# ift27.L (Intraflagellar transport 27 L homeolog isoform X1) in Xenopus laevis

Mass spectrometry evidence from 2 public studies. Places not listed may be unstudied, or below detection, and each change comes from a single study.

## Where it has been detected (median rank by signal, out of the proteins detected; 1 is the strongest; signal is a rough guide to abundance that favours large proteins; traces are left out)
• oocytes: #2000 of 5100 (1 study)

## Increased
• Xenopus laevis A6-MCI kidney epithelial cells (inducible Multicilin) | dexamethasone (16 h) vs not induced | 1.6x (n=3)
• Xenopus laevis A6-MCI kidney epithelial cells (inducible Multicilin) | dexamethasone (24 h) vs not induced | 3x (n=3)
• Xenopus laevis A6-MCI kidney epithelial cells (inducible Multicilin) | dexamethasone (48 h) vs not induced | 7.3x (n=3)
• Xenopus laevis A6-MCI kidney epithelial cells (inducible Multicilin) | dexamethasone (72 h) vs not induced | 8.6x (n=3)